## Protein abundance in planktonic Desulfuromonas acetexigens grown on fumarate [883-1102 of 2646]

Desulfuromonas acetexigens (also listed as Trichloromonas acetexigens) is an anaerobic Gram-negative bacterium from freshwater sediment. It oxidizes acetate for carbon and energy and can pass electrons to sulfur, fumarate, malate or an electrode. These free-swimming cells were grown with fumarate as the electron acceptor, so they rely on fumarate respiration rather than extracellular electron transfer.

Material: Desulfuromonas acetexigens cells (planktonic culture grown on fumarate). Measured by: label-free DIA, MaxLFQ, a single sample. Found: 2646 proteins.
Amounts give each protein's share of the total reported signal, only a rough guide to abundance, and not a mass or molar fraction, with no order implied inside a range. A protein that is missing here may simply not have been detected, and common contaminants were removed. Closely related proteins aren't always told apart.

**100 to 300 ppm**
symbol	description
argC	N-acetyl-gamma-glutamyl-phosphate reductase
argJ	Arginine biosynthesis bifunctional protein ArgJ
dnaA	Chromosomal replication initiator protein DnaA
efp	Elongation factor P
fabH	Beta-ketoacyl-[acyl-carrier-protein] synthase III
FL622_00045	Efflux RND transporter periplasmic adaptor subunit
FL622_00130	Heavy metal translocating P-type ATPase
FL622_00145	N-acetylmuramoyl-L-alanine amidase
FL622_00210	MogA/MoaB family molybdenum cofactor biosynthesis protein
FL622_00560	Potassium/proton antiporter
FL622_00920	Ribosome-associated ATPase/putative transporter RbbA
FL622_00965	NAD-dependent epimerase/dehydratase family protein
FL622_01010	RidA family protein
FL622_01195	GAF domain-containing protein
FL622_01445	Type II toxin-antitoxin system RelE/ParE family toxin
FL622_02210	N-acetylmuramoyl-L-alanine amidase
FL622_03635	DUF3422 domain-containing protein
FL622_03795	CvpA family protein
FL622_04035	Class I SAM-dependent methyltransferase
FL622_04180	DUF3187 family protein
FL622_04470	Chain length-determining protein
FL622_05255	Carbon-nitrogen hydrolase
FL622_05300	Lysophospholipid acyltransferase family protein
FL622_05955	ABC transporter ATP-binding protein
FL622_06110	DUF374 domain-containing protein
FL622_06125	DegT/DnrJ/EryC1/StrS family aminotransferase
FL622_06415	Pilus assembly protein PilY
FL622_06640	AAA family ATPase
FL622_06750	(Fe-S)-binding protein
FL622_08125	Chemotaxis protein CheA
FL622_08240	NADH:ubiquinone reductase (Na(+)-transporting) subunit B
FL622_08350	DUF615 domain-containing protein
FL622_08440	Sensor protein
FL622_08655	DUF445 family protein
FL622_08975	Aldehyde dehydrogenase family protein
FL622_09260	DUF2807 domain-containing protein
FL622_09845	Uncharacterized protein
FL622_10205	UPF0235 protein FL622_10205
FL622_10995	Nucleoid-associated protein FL622_10995
FL622_11215	cysteine synthase
FL622_11535	Sulfurtransferase
FL622_11550	Amino acid-binding protein
FL622_11710	ATP-binding protein
FL622_11965	Peptidyl-prolyl cis-trans isomerase
FL622_12155	ATP-binding cassette domain-containing protein
FL622_12180	AAA family ATPase
FL622_12385	Alpha/beta fold hydrolase
FL622_12510	SMC family ATPase
FL622_12605	GntR family transcriptional regulator
FL622_12915	DUF3185 family protein
FL622_13005	HDOD domain-containing protein
FL622_13035	ParA family protein
FL622_13055	Cell division protein FtsX
FL622_13090	PilN domain-containing protein
FL622_13205	Purine nucleoside phosphorylase
FL622_13625	Radical SAM protein
FL622_13965	GntR family transcriptional regulator
FL622_14615	HAMP domain-containing protein
FL622_14860	Metallophosphoesterase
FL622_14895	histidine kinase
FL622_14930	histidine kinase
FL622_15145	DUF523 and DUF1722 domain-containing protein
FL622_15175	CinA-like protein
FL622_15210	histidine kinase
FL622_15425	GRAM domain-containing protein
FL622_15660	DUF3482 domain-containing protein
FL622_15835	DNA translocase FtsK
FL622_16090	ABC transporter substrate-binding protein
FL622_16120	Na(+)/H(+) antiporter subunit D
FL622_16530	histidine kinase
FL622_16705	Efflux RND transporter periplasmic adaptor subunit
FL622_16795	histidine kinase
fliW	Flagellar assembly factor FliW
gspG	Type II secretion system core protein G
hflX	GTPase HflX
hisF	Imidazole glycerol phosphate synthase subunit HisF
ilvA	L-threonine dehydratase
ispG	4-hydroxy-3-methylbut-2-en-1-yl diphosphate synthase (flavodoxin)
lpxK	Multifunctional fusion protein
maf	7-methyl-GTP pyrophosphatase
moaC	Cyclic pyranopterin monophosphate synthase
nadK	NAD kinase
nnrE	Bifunctional NAD(P)H-hydrate repair enzyme
nqrF	Na(+)-translocating NADH-quinone reductase subunit F
ntrC	DNA-binding transcriptional regulator NtrC
polA	DNA polymerase I
ppc	Phosphoenolpyruvate carboxylase
prfC	Peptide chain release factor 3
radA	DNA repair protein RadA
rph	Ribonuclease PH
tatB	Sec-independent protein translocase protein TatA
tilS	tRNA(Ile)-lysidine synthase
trpC	Indole-3-glycerol phosphate synthase
trxA	Thioredoxin
uvrA	UvrABC system protein A
waaC	Lipopolysaccharide heptosyltransferase I
ychF	Ribosome-binding ATPase YchF

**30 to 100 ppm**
gene name	description
apt	Adenine phosphoribosyltransferase
aroC	Chorismate synthase
asnS	Asparagine--tRNA ligase
bamD	Outer membrane protein assembly factor BamD
ccsB	C-type cytochrome biogenesis protein CcsB
csrA	Translational regulator CsrA
era	GTPase Era
FL622_00465	CBS domain-containing protein
FL622_00600	HD domain-containing protein
FL622_00660	NAD(P)H oxidoreductase
FL622_00780	ABC transporter permease
FL622_00900	ATP-binding cassette domain-containing protein
FL622_00915	ABC transporter permease
FL622_01305	Sigma-70 family RNA polymerase sigma factor
FL622_01555	Lipoprotein
FL622_01825	AMIN domain-containing protein
FL622_01960	histidine kinase
FL622_02055	PBP domain-containing protein
FL622_02330	Response regulator
FL622_02365	PilZ domain-containing protein
FL622_02425	Threonylcarbamoyl-AMP synthase
FL622_02475	DUF448 domain-containing protein
FL622_02595	PTS sugar transporter subunit IIA
FL622_02630	KpsF/GutQ family sugar-phosphate isomerase
FL622_02675	DNA-binding protein
FL622_02740	Roadblock/LC7 domain-containing protein
FL622_02955	histidine kinase
FL622_03010	Chemotaxis protein methyltransferase
FL622_03090	Flagellar hook protein FlgE
FL622_03105	Flagellar protein FliL
FL622_03290	Nucleoside diphosphate kinase regulator
FL622_03395	Molybdopterin molybdenumtransferase
FL622_03510	ABC transporter ATP-binding protein
FL622_03615	DUF4878 domain-containing protein
FL622_03745	Slp/YeaY family lipoprotein
FL622_03765	C4-type zinc ribbon domain-containing protein
FL622_04440	histidine kinase
FL622_04475	Polysaccharide biosynthesis tyrosine autokinase
FL622_04515	ThiF family adenylyltransferase
FL622_04595	Right handed beta helix domain-containing protein
FL622_04935	GeoRSP system radical SAM/SPASM protein
FL622_05200	PfaD family polyunsaturated fatty acid/polyketide biosynthesis protein
FL622_05290	O-acetylhomoserine aminocarboxypropyltransferase/cysteine synthase
FL622_05400	Cytidine deaminase
FL622_05490	FAD-dependent oxidoreductase
FL622_05715	AI-2E family transporter
FL622_05990	dTDP-glucose 4,6-dehydratase
FL622_06035	Glycosyltransferase family 9 protein
FL622_06080	Glycosyltransferase
FL622_06205	PhoH family protein
FL622_06330	Sigma-54-dependent Fis family transcriptional regulator
FL622_06675	site-specific DNA-methyltransferase (adenine-specific)
FL622_06745	DUF3047 domain-containing protein
FL622_06955	Doubled CXXCH motif domain-containing protein
FL622_07085	EAL domain-containing protein
FL622_07280	ATP-grasp domain-containing protein
FL622_07605	CxxxxCH/CxxCH domain-containing protein
FL622_07735	Phospholipase A1
FL622_07860	Diguanylate cyclase
FL622_07950	Chloride channel protein
FL622_08465	Sodium ion-translocating decarboxylase subunit beta
FL622_08470	Biotin/lipoyl-binding protein
FL622_08685	Crotonase
FL622_08925	Helix-turn-helix transcriptional regulator
FL622_08940	Uncharacterized protein
FL622_09130	Response regulator
FL622_09220	Universal stress protein
FL622_09295	PpiC domain-containing protein
FL622_09430	Smr domain-containing protein
FL622_09530	Transporter
FL622_09655	Type-4 uracil-DNA glycosylase
FL622_09710	TonB-dependent receptor
FL622_09940	Restriction endonuclease
FL622_10240	DUF362 domain-containing protein
FL622_10460	EAL domain-containing protein
FL622_10610	Penicillin-binding protein activator LpoB
FL622_10680	Lipoprotein
FL622_10930	Menaquinol oxidoreductase
FL622_11715	Small-conductance mechanosensitive channel
FL622_11905	DUF4197 domain-containing protein
FL622_11920	Cation-translocating P-type ATPase
FL622_12140	DEAD/DEAH box helicase
FL622_12530	TPM domain-containing protein
FL622_12560	ABC transporter substrate-binding protein
FL622_12565	VacJ family lipoprotein
FL622_13000	Sensor domain-containing diguanylate cyclase
FL622_13015	Polyprenyl synthetase family protein
FL622_13365	DUF4398 domain-containing protein
FL622_13445	TraB/GumN family protein
FL622_13480	HAMP domain-containing protein
FL622_13525	Sensor domain-containing diguanylate cyclase
FL622_13730	Helix-turn-helix transcriptional regulator
FL622_13925	SdpI family protein
FL622_14980	AAA family ATPase
FL622_15065	CBS domain-containing protein
FL622_15070	SH3 domain-containing protein
FL622_15290	Entericidin A/B family lipoprotein
FL622_15450	EAL domain-containing protein
FL622_15665	DUF2868 domain-containing protein
FL622_15745	HEAT repeat domain-containing protein
FL622_16175	Uncharacterized protein
FL622_16490	Site-specific DNA-methyltransferase
FL622_16500	ATP-binding protein
FL622_16555	CBS domain-containing protein
fliO	Flagellar protein
gspF	General secretion pathway protein F
lpdA	Dihydrolipoyl dehydrogenase
map	Methionine aminopeptidase
meaB	Methylmalonyl Co-A mutase-associated GTPase MeaB
mraZ	Transcriptional regulator MraZ
mreC	Cell shape-determining protein MreC
murB	UDP-N-acetylenolpyruvoylglucosamine reductase
murD	UDP-N-acetylmuramoylalanine--D-glutamate ligase
mutS	DNA mismatch repair protein MutS
pckA	Phosphoenolpyruvate carboxykinase (ATP)
prfA	Peptide chain release factor 1
pta	phosphate acetyltransferase
ptsP	phosphoenolpyruvate--protein phosphotransferase
rnj	Ribonuclease J
ruvA	Holliday junction branch migration complex subunit RuvA
thiD	Thiamine-phosphate synthase
thyX	Flavin-dependent thymidylate synthase
tolR	Protein TolR